**Drosophila melanogaster CG10038 – FAM172 family protein homolog CG10038**

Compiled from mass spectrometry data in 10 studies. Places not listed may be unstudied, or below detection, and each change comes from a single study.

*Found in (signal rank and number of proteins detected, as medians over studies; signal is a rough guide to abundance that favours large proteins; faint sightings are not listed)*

  preblastoderm embryo extract	#490 of 2500 (1 study)
  S2R+ cells	#930 of 4200 (1 study)
  testis	#1400 of 5700 (1 study)
  embryo	#760 of 1600 (1 study)
  head	#2300 of 5300 (3 studies, 2100 to 2400)
  prepupa	#3500 of 6900 (1 study)

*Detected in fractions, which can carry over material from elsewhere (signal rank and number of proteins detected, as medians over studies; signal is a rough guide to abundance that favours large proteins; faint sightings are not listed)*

  L2-4 cells, cytoplasm	#730 of 3300 (1 study)
  L2-4 cells, membranes	#1000 of 3900 (1 study)

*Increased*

  P. entomophila infection (16 h) vs uninfected [dissected guts of adult female Drosophila melanogaster]: 1.6x (n=5)